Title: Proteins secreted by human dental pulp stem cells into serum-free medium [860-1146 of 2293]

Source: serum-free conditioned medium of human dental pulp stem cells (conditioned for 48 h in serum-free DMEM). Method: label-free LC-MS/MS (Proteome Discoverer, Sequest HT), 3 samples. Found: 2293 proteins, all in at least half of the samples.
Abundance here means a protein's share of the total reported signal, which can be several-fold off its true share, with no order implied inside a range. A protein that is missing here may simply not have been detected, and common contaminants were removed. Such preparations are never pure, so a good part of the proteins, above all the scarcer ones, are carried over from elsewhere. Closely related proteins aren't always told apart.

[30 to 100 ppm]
gene,protein id,protein name,usual location
AAMP,Q13685,Angio-associated migratory cell protein,cell membrane and cytoplasm
ADI1,Q9BV57,Acireductone dioxygenase,cytoplasm and nucleus
ADPRS,Q9NX46,ADP-ribosylhydrolase ARH3,nucleus and cytoplasm
ADSS2,P30520,Adenylosuccinate synthetase isozyme 2,cytoplasm and mitochondrion
AIMP1,Q12904,Aminoacyl tRNA synthase complex-interacting multifunctional protein 1,nucleus and cytoplasm
AK3,Q9UIJ7,"GTP:AMP phosphotransferase AK3, mitochondrial",mitochondrion
ANXA11,P50995,Annexin A11,cytoplasm and melanosome
API5,Q9BZZ5,Apoptosis inhibitor 5,nucleus and cytoplasm
ASPH,Q12797,Aspartyl/asparaginyl beta-hydroxylase,endoplasmic reticulum and sarcoplasmic reticulum membrane
ATP5F1A,P25705,"ATP synthase F(1) complex subunit alpha, mitochondrial",mitochondrion and cell membrane
ATP6V1A,P38606,V-type proton ATPase catalytic subunit A,cytoplasm and cytosol
BLVRA,P53004,Biliverdin reductase A,cytoplasm and cytosol
BOLA2,Q9H3K6,BolA-like protein 2,cytoplasm and nucleus
BPNT1,O95861,"3'(2'),5'-bisphosphate nucleotidase 1",
C11orf68,Q9H3H3,UPF0696 protein C11orf68,
C1QBP,Q07021,"Complement component 1 Q subcomponent-binding protein, mitochondrial",mitochondrion and nucleus
CBX3,Q13185,Chromobox protein homolog 3,nucleus
CDC42,P60953,Cell division control protein 42 homolog,cell membrane and cytoplasm
CDH6,P55285,Cadherin-6,cell membrane
CHST14,Q8NCH0,Carbohydrate sulfotransferase 14,Golgi
CLMP,Q9H6B4,CXADR-like membrane protein,cell junction and tight junction
CNBP,P62633,CCHC-type zinc finger nucleic acid binding protein,nucleus and cytoplasm
COL16A1,Q07092,Collagen alpha-1(XVI) chain,secreted and extracellular space
COPB1,P53618,Coatomer subunit beta,cytoplasm and Golgi
COPS6,Q7L5N1,COP9 signalosome complex subunit 6,nucleus and cytoplasm
CPOX,P36551,"Oxygen-dependent coproporphyrinogen-III oxidase, mitochondrial",mitochondrion
CRK,P46108,Adapter molecule crk,cytoplasm and cell membrane
CRKL,P46109,Crk-like protein,
CRYZ,Q08257,Quinone oxidoreductase,cytoplasm
CSRP2,Q16527,Cysteine and glycine-rich protein 2,nucleus
CTBS,Q01459,Di-N-acetylchitobiase,lysosome
CTNNA1,P35221,Catenin alpha-1,cytoplasm and cytoskeleton
CTSK,P43235,Cathepsin K,lysosome and secreted
DBN1,Q16643,Drebrin,cytoplasm and cell projection
DCPS,Q96C86,m7GpppX diphosphatase,cytoplasm and nucleus
DCTD,P32321,Deoxycytidylate deaminase,
DDAH2,O95865,Putative hydrolase DDAH2,cytoplasm and mitochondrion
DDX1,Q92499,ATP-dependent RNA helicase DDX1,nucleus and cytoplasm
DDX6,P26196,Probable ATP-dependent RNA helicase DDX6,cytoplasm and p-body
DLG2,Q15700,Disks large homolog 2,cell membrane and postsynaptic density
DNPH1,O43598,5-hydroxymethyl-dUMP N-hydrolase,cytoplasm and nucleus
DPT,Q07507,Dermatopontin,secreted and extracellular space
DUT,P33316,"Deoxyuridine 5'-triphosphate nucleotidohydrolase, mitochondrial",nucleus and mitochondrion
DYNLL2,Q96FJ2,"Dynein light chain 2, cytoplasmic",cytoplasm and cytoskeleton
DYNLRB1,Q9NP97,Dynein light chain roadblock-type 1,cytoplasm and cytoskeleton
EIF1AY,O14602,"Eukaryotic translation initiation factor 1A, Y-chromosomal",cytoplasm
EIF2A,Q9BY44,Eukaryotic translation initiation factor 2A,
EIF2S1,P05198,Eukaryotic translation initiation factor 2 subunit 1,cytoplasm and stress granule
EIF3D,O15371,Eukaryotic translation initiation factor 3 subunit D,cytoplasm
EIF3H,O15372,Eukaryotic translation initiation factor 3 subunit H,cytoplasm
EIF4H,Q15056,Eukaryotic translation initiation factor 4H,cytoplasm and perinuclear region
EIF6,P56537,Eukaryotic translation initiation factor 6,cytoplasm and nucleus
ELAVL1,Q15717,ELAV-like protein 1,cytoplasm and nucleus
EML2,O95834,Echinoderm microtubule-associated protein-like 2,cytoplasm and cytoskeleton
ENAH,Q8N8S7,Protein enabled homolog,cytoplasm and cytoskeleton
ENSEMBL:ENSBTAP00000016285,ENSEMBL:ENSBTAP00000016285,(Bos taurus) similar to peptidoglycan recognition protein L,
ENSEMBL:ENSBTAP00000031360,ENSEMBL:ENSBTAP00000031360,(Bos taurus) 55 kDa protein,
ENSEMBL:ENSBTAP00000034412,ENSEMBL:ENSBTAP00000034412,(Bos taurus) similar to C4b-binding protein alpha chain,
EWSR1,Q01844,RNA-binding protein EWS,nucleus and cytoplasm
FAM114A1,Q8IWE2,Protein NOXP20,cytoplasm
FKBP7,Q9Y680,Peptidyl-prolyl cis-trans isomerase FKBP7,endoplasmic reticulum
FKBP9,O95302,Peptidyl-prolyl cis-trans isomerase FKBP9,endoplasmic reticulum
GAA,P10253,Lysosomal alpha-glucosidase,lysosome
GALNT10,Q86SR1,Polypeptide N-acetylgalactosaminyltransferase 10,Golgi
GALNT6,Q8NCL4,Polypeptide N-acetylgalactosaminyltransferase 6,Golgi
GLUL,P15104,Glutamine synthetase,cytoplasm and cytosol
GNAI2,P04899,Guanine nucleotide-binding protein G(i) subunit alpha-2,cytoplasm and cytoskeleton
GNB1,P62873,Guanine nucleotide-binding protein G(I)/G(S)/G(T) subunit beta-1,
GPS1,Q13098,COP9 signalosome complex subunit 1,cytoplasm and nucleus
H1-0,P07305,Histone H1.0,nucleus and chromosome
HDLBP,Q00341,Vigilin,cytoplasm and nucleus
HGS,O14964,Hepatocyte growth factor-regulated tyrosine kinase substrate,cytoplasm and early endosome membrane
HHIPL1,Q96JK4,HHIP-like protein 1,secreted
HMGB3,O15347,High mobility group protein B3,nucleus and chromosome
HNRNPM,P52272,Heterogeneous nuclear ribonucleoprotein M,nucleus and nucleolus
HSPH1,Q92598,Heat shock protein 105 kDa,cytoplasm
HTRA3,P83110,Serine protease HTRA3,secreted
IAH1,Q2TAA2,Isoamyl acetate-hydrolyzing esterase 1 homolog,
IGLL5,B9A064,Immunoglobulin lambda-like polypeptide 5,secreted
IPO5,O00410,Importin-5,cytoplasm and nucleus
KIF5B,P33176,Kinesin-1 heavy chain,cytoplasm and cytoskeleton
LAMP1,P11279,Lysosome-associated membrane glycoprotein 1,lysosome and endosome membrane
LAP3,P28838,Cytosol aminopeptidase,cytoplasm
LDLR,P01130,Low-density lipoprotein receptor,cell membrane and membrane
LOXL3,P58215,Lysyl oxidase homolog 3,secreted and extracellular space
LSM8,O95777,U6 snRNA-associated Sm-like protein LSm8,nucleus
MAN2A1,Q16706,Alpha-mannosidase 2,Golgi
MAN2B1,O00754,Lysosomal alpha-mannosidase,lysosome
MAP1A,P78559,Microtubule-associated protein 1A,cytoplasm and cytoskeleton
MAT2B,Q9NZL9,Methionine adenosyltransferase 2 subunit beta,
MCM6,Q14566,DNA replication licensing factor MCM6,nucleus and chromosome
ME1,P48163,NADP-dependent malic enzyme,cytoplasm
MPRIP,Q6WCQ1,Myosin phosphatase Rho-interacting protein,cytoplasm and cytoskeleton
MTAP,Q13126,S-methyl-5'-thioadenosine phosphorylase,cytoplasm and nucleus
MYLK,Q15746,"Myosin light chain kinase, smooth muscle",cytoplasm and cell projection
NAGK,Q9UJ70,N-acetyl-D-glucosamine kinase,
NAMPT,P43490,Nicotinamide phosphoribosyltransferase,nucleus and cytoplasm
NAP1L4,Q99733,Nucleosome assembly protein 1-like 4,nucleus and cytoplasm
NEXN,Q0ZGT2,Nexilin,cytoplasm and cytoskeleton
NOMO2,Q5JPE7,BOS complex subunit NOMO2,endoplasmic reticulum
NRBP1,Q9UHY1,Nuclear receptor-binding protein,cytoplasm and cell cortex
NSFL1C,Q9UNZ2,NSFL1 cofactor p47,nucleus and Golgi
NTM,Q9P121,Neurotrimin,cell membrane
NUCKS1,Q9H1E3,Nuclear ubiquitous casein and cyclin-dependent kinase substrate 1,nucleus and chromosome
OLFML1,Q6UWY5,Olfactomedin-like protein 1,secreted
PFDN6,O15212,Prefoldin subunit 6,
PFN2,P35080,Profilin-2,cytoplasm and cytoskeleton
PGM3,O95394,Phosphoacetylglucosamine mutase,
PHGDH,O43175,D-3-phosphoglycerate dehydrogenase,
PIN1,Q13526,Peptidyl-prolyl cis-trans isomerase NIMA-interacting 1,nucleus and cytoplasm
PLBD2,Q8NHP8,Putative phospholipase B-like 2,lysosome
PODN,Q7Z5L7,Podocan,secreted and extracellular space
POFUT1,Q9H488,GDP-fucose protein O-fucosyltransferase 1,endoplasmic reticulum
POGLUT3,Q7Z4H8,Protein O-glucosyltransferase 3,endoplasmic reticulum
PPIF,P30405,"Peptidyl-prolyl cis-trans isomerase F, mitochondrial",mitochondrion
PPIL1,Q9Y3C6,Peptidyl-prolyl cis-trans isomerase-like 1,nucleus
PPM1B,O75688,Protein phosphatase 1B,cytoplasm and cytosol
PPP1CA,P62136,Serine/threonine-protein phosphatase PP1-alpha catalytic subunit,cytoplasm and nucleus
PRDX4,Q13162,Peroxiredoxin-4,cytoplasm and endoplasmic reticulum
PROS1,P07225,Vitamin K-dependent protein S,secreted
PRPF19,Q9UMS4,Pre-mRNA-processing factor 19,nucleus and nucleoplasm
PSMB8,P28062,Proteasome subunit beta type-8,cytoplasm and nucleus
PSMC1,P62191,26S proteasome regulatory subunit 4,cytoplasm and nucleus
PSMC2,P35998,26S proteasome regulatory subunit 7,cytoplasm
PSMC3,P17980,26S proteasome regulatory subunit 6A,cytoplasm and nucleus
PSMC6,P62333,26S proteasome regulatory subunit 10B,cytoplasm and nucleus
PSMD1,Q99460,26S proteasome non-ATPase regulatory subunit 1,
PSMD2,Q13200,26S proteasome non-ATPase regulatory subunit 2,
PSME3,P61289,Proteasome activator complex subunit 3,nucleus and cytoplasm
PTPA,Q15257,Serine/threonine-protein phosphatase 2A activator,cytoplasm and nucleus
PTPN11,Q06124,Tyrosine-protein phosphatase non-receptor type 11,cytoplasm and nucleus
PTPRG,P23470,Receptor-type tyrosine-protein phosphatase gamma,membrane
QARS1,P47897,Glutamine--tRNA ligase,cytoplasm and cytosol
RAC1,P63000,Ras-related C3 botulinum toxin substrate 1,cell membrane and melanosome
RANGAP1,P46060,Ran GTPase-activating protein 1,cytoplasm and nucleus
RAP1B,P61224,Ras-related protein Rap-1b,cell membrane and cytoplasm
RARRES2,Q99969,Retinoic acid receptor responder protein 2,secreted
ROBO1,Q9Y6N7,Roundabout homolog 1,cell membrane and cell projection
RPL17,P18621,Large ribosomal subunit protein uL22,cytoplasm
RPL18,Q07020,Large ribosomal subunit protein eL18,cytoplasm and cytosol
RPL22,P35268,Large ribosomal subunit protein eL22,cytoplasm
RPL30,P62888,Large ribosomal subunit protein eL30,cytoplasm
RPL35A,P18077,Large ribosomal subunit protein eL33,cytoplasm
RPS13,P62277,Small ribosomal subunit protein uS15,cytoplasm and nucleus
RPS19,P39019,Small ribosomal subunit protein eS19,cytoplasm and nucleus
RPS5,P46782,Small ribosomal subunit protein uS7,cytoplasm and nucleus
RTN4,Q9NQC3,Reticulon-4,endoplasmic reticulum and cell membrane
RUVBL1,Q9Y265,RuvB-like 1,nucleus and nucleoplasm
S100A16,Q96FQ6,Protein S100-A16,nucleus and nucleolus
SARS1,P49591,"Serine--tRNA ligase, cytoplasmic",cytoplasm and nucleus
SBDS,Q9Y3A5,Ribosome maturation protein SBDS,cytoplasm and nucleus
SCG2,P13521,Secretogranin-2,secreted
SCP2,P22307,Sterol carrier protein 2,peroxisome and cytoplasm
SEC31A,O94979,Protein transport protein Sec31A,cytoplasm and cytoplasmic vesicle
SGSH,P51688,N-sulphoglucosamine sulphohydrolase,lysosome
SHISA5,Q8N114,Protein shisa-5,endoplasmic reticulum and nucleus
SLC3A2,P08195,Amino acid transporter heavy chain SLC3A2,apical cell membrane and cell membrane
SMPD1,P17405,Sphingomyelin phosphodiesterase,lysosome and lipid droplet
SNRNP70,P08621,U1 small nuclear ribonucleoprotein 70 kDa,nucleus and nucleoplasm
SNRPD1,P62314,Small nuclear ribonucleoprotein Sm D1,cytoplasm and cytosol
SPON2,Q9BUD6,Spondin-2,secreted and extracellular space
STC1,P52823,Stanniocalcin-1,secreted
SUMO2,P61956,Small ubiquitin-related modifier 2,nucleus and pml body
SUSD5,O60279,Sushi domain-containing protein 5,membrane
SWAP70,Q9UH65,Switch-associated protein 70,cytoplasm and cell membrane
THOP1,P52888,Thimet oligopeptidase,cytoplasm
THY1,P04216,Thy-1 membrane glycoprotein,cell membrane
TLN2,Q9Y4G6,Talin-2,cytoplasm and cell junction
TOR1B,O14657,Torsin-1B,endoplasmic reticulum and nucleus
TPR,P12270,Nucleoprotein TPR,nucleus and nuclear pore complex
TRIM28,Q13263,Transcription intermediary factor 1-beta,nucleus
TUBB3,Q13509,Tubulin beta-3 chain,cytoplasm and cytoskeleton
TXNDC12,O95881,Thioredoxin domain-containing protein 12,endoplasmic reticulum
UAP1,Q16222,UDP-N-acetylhexosamine pyrophosphorylase,cytoplasm and cytosol
UBA2,Q9UBT2,SUMO-activating enzyme subunit 2,cytoplasm and nucleus
UBE2K,P61086,Ubiquitin-conjugating enzyme E2 K,cytoplasm
UBE2V1,Q13404,Ubiquitin-conjugating enzyme E2 variant 1,nucleus
UCHL3,P15374,Ubiquitin carboxyl-terminal hydrolase isozyme L3,cytoplasm
UGGT1,Q9NYU2,UDP-glucose:glycoprotein glucosyltransferase 1,endoplasmic reticulum
UROD,P06132,Uroporphyrinogen decarboxylase,cytoplasm and cytosol
VNN1,O95497,Pantetheinase,cell membrane
YKT6,O15498,Synaptobrevin homolog YKT6,cytoplasm and cytosol

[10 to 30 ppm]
gene name,protein id,description,usual location
ACAA2,P42765,"3-ketoacyl-CoA thiolase, mitochondrial",mitochondrion
ADAMTS1,Q9UHI8,A disintegrin and metalloproteinase with thrombospondin motifs 1,secreted and extracellular space
ADIRF,Q15847,Adipogenesis regulatory factor,nucleus
ADK,P55263,Adenosine kinase,nucleus and cytoplasm
ANXA4,P09525,Annexin A4,zymogen granule membrane
AP1B1,Q10567,AP-1 complex subunit beta-1,Golgi and cytoplasmic vesicle
BANF1,O75531,Barrier-to-autointegration factor,nucleus and chromosome
CAB39,Q9Y376,Calcium-binding protein 39,cytoplasm
CAND1,Q86VP6,Cullin-associated NEDD8-dissociated protein 1,cytoplasm and nucleus
CHMP5,Q9NZZ3,Charged multivesicular body protein 5,cytoplasm and cytosol
CHPF,Q8IZ52,Chondroitin sulfate synthase 2,Golgi and cytoplasm
CIRBP,Q14011,Cold-inducible RNA-binding protein,nucleus and nucleoplasm
COX6B1,P14854,Cytochrome c oxidase subunit 6B1,mitochondrion
DNPEP,Q9ULA0,Aspartyl aminopeptidase,cytoplasm
ECHS1,P30084,"Enoyl-CoA hydratase, mitochondrial",mitochondrion
EFNA5,P52803,Ephrin-A5,cell membrane and membrane
EIF3F,O00303,Eukaryotic translation initiation factor 3 subunit F,cytoplasm
EIF3L,Q9Y262,Eukaryotic translation initiation factor 3 subunit L,cytoplasm
EIF3M,Q7L2H7,Eukaryotic translation initiation factor 3 subunit M,cytoplasm
EIF4G1,Q04637,Eukaryotic translation initiation factor 4 gamma 1,cytoplasm and nucleus
ENO2,P09104,Gamma-enolase,cytoplasm and cell membrane
ENOPH1,Q9UHY7,Enolase-phosphatase E1,cytoplasm and nucleus
EPDR1,Q9UM22,Mammalian ependymin-related protein 1,lysosome and secreted
ERAP2,Q6P179,Endoplasmic reticulum aminopeptidase 2,endoplasmic reticulum
ESYT1,Q9BSJ8,Extended synaptotagmin-1,endoplasmic reticulum and cell membrane
FHL2,Q14192,Four and a half LIM domains protein 2,cytoplasm and nucleus
GALNS,P34059,N-acetylgalactosamine-6-sulfatase,lysosome
GATD3B,A0A0B4J2D5,"Glutamine amidotransferase-like class 1 domain-containing protein 3B, mitochondrial",
GSPT1,P15170,Eukaryotic peptide chain release factor GTP-binding subunit ERF3A,
GYG1,P46976,Glycogenin-1,cytoplasm and nucleus
H2BC21,Q16778,Histone H2B type 2-E,nucleus and chromosome
HIP1,O00291,Huntingtin-interacting protein 1,cytoplasm and nucleus
HNRNPL,P14866,Heterogeneous nuclear ribonucleoprotein L,nucleus and nucleoplasm
HSBP1,O75506,Heat shock factor-binding protein 1,nucleus
IFI16,Q16666,Gamma-interferon-inducible protein 16,nucleus and cytoplasm
IL1RAP,Q9NPH3,Interleukin-1 receptor accessory protein,cell membrane and secreted
IMPA1,P29218,Inositol monophosphatase 1,cytoplasm
ITGA5,P08648,Integrin alpha-5,cell membrane and cell junction
KITLG,P21583,Kit ligand,cell membrane and cytoplasm
LARS1,Q9P2J5,"Leucine--tRNA ligase, cytoplasmic",cytoplasm
LAYN,Q6UX15,Layilin,membrane
LGMN,Q99538,Legumain,lysosome
LPP,Q93052,Lipoma-preferred partner,nucleus and cytoplasm
LRP11,Q86VZ4,Low-density lipoprotein receptor-related protein 11,membrane
MANBA,O00462,Beta-mannosidase,lysosome
MEGF8,Q7Z7M0,Multiple epidermal growth factor-like domains protein 8,membrane
MESD,Q14696,LRP chaperone MESD,endoplasmic reticulum
MYG1,Q9HB07,MYG1 exonuclease,nucleus and nucleoplasm
NCAM1,P13591,Neural cell adhesion molecule 1,cell membrane and secreted
NCOA5,Q9HCD5,Nuclear receptor coactivator 5,nucleus
NUDT21,O43809,Cleavage and polyadenylation specificity factor subunit 5,nucleus and cytoplasm
PCBP2,Q15366,Poly(rC)-binding protein 2,nucleus and cytoplasm
PENK,P01210,Proenkephalin-A,cytoplasmic vesicle and secretory vesicle
PFDN4,Q9NQP4,Prefoldin subunit 4,nucleus and cytoplasm
PFDN5,Q99471,Prefoldin subunit 5,nucleus and cytoplasm
PLAUR,Q03405,Urokinase plasminogen activator surface receptor,cell membrane and cell projection
PLCB3,Q01970,"1-phosphatidylinositol 4,5-bisphosphate phosphodiesterase beta-3",cytoplasm and membrane
PPP3CA,Q08209,Protein phosphatase 3 catalytic subunit alpha,cytoplasm and cell membrane
PRKACA,P17612,cAMP-dependent protein kinase catalytic subunit alpha,cytoplasm and cell membrane
PSMC4,P43686,26S proteasome regulatory subunit 6B,cytoplasm and nucleus
PSMC5,P62195,26S proteasome regulatory subunit 8,cytoplasm and nucleus
PSMD3,O43242,26S proteasome non-ATPase regulatory subunit 3,
PSMD6,Q15008,26S proteasome non-ATPase regulatory subunit 6,
PSMD7,P51665,26S proteasome non-ATPase regulatory subunit 7,
QPCT,Q16769,Glutaminyl-peptide cyclotransferase,secreted
RAB1A,P62820,Ras-related protein Rab-1A,Golgi and endoplasmic reticulum
RAD23A,P54725,UV excision repair protein RAD23 homolog A,nucleus
RAI14,Q9P0K7,Ankycorbin,cytoplasm and cytoskeleton
RARS1,P54136,"Arginine--tRNA ligase, cytoplasmic",cytoplasm and cytosol
RBBP4,Q09028,Histone-binding protein RBBP4,nucleus and chromosome
RBP1,P09455,Retinol-binding protein 1,cytoplasm and lipid droplet
RPL11,P62913,Large ribosomal subunit protein uL5,nucleus and nucleolus
RPL23,P62829,Large ribosomal subunit protein uL14,cytoplasm
RPL6,Q02878,Large ribosomal subunit protein eL6,cytoplasm and cytosol
RPL7A,P62424,Large ribosomal subunit protein eL8,cytoplasm
RPL9,P32969,Large ribosomal subunit protein uL6,cytoplasm
RPS20,P60866,Small ribosomal subunit protein uS10,cytoplasm
RPS25,P62851,Small ribosomal subunit protein eS25,cytoplasm
RPS6,P62753,Small ribosomal subunit protein eS6,cytoplasm and nucleus
RPS7,P62081,Small ribosomal subunit protein eS7,cytoplasm and cytoskeleton
SCG5,P05408,Neuroendocrine protein 7B2,secreted
SEC22B,O75396,Vesicle-trafficking protein SEC22b,endoplasmic reticulum and Golgi
SELENBP1,Q13228,Methanethiol oxidase,nucleus and cytoplasm
SEPHS1,P49903,"Selenide, water dikinase 1",cell membrane and nucleus
SERBP1,Q8NC51,SERPINE1 mRNA-binding protein 1,cytoplasm and nucleus
SF3A3,Q12874,Splicing factor 3A subunit 3,nucleus
SF3B3,Q15393,Splicing factor 3B subunit 3,nucleus
SLIT2,O94813,Slit homolog 2 protein,secreted
SNX12,Q9UMY4,Sorting nexin-12,membrane
SOD2,P04179,"Superoxide dismutase [Mn], mitochondrial",mitochondrion
SORD,Q00796,Sorbitol dehydrogenase,mitochondrion and cell projection
STAT1,P42224,Signal transducer and activator of transcription 1-alpha/beta,cytoplasm and nucleus
STX7,O15400,Syntaxin-7,early endosome membrane
STXBP1,P61764,Syntaxin-binding protein 1,cytoplasm and cytosol
SUPT16H,Q9Y5B9,FACT complex subunit SPT16,nucleus and chromosome
TBL1XR1,Q9BZK7,F-box-like/WD repeat-containing protein TBL1XR1,nucleus
TFG,Q92734,Protein TFG,endoplasmic reticulum
TPM2,P07951,Tropomyosin beta chain,cytoplasm and cytoskeleton
TUBB4A,P04350,Tubulin beta-4A chain,cytoplasm and cytoskeleton
U2AF2,P26368,Splicing factor U2AF 65 kDa subunit,nucleus
UBAP2L,Q14157,Ubiquitin-associated protein 2-like,nucleus and chromosome
UFC1,Q9Y3C8,Ubiquitin-fold modifier-conjugating enzyme 1,
USO1,O60763,General vesicular transport factor p115,cytoplasm and cytosol
UTRN,P46939,Utrophin,postsynaptic cell membrane and cytoplasm
VBP1,P61758,Prefoldin subunit 3,cytoplasm and nucleus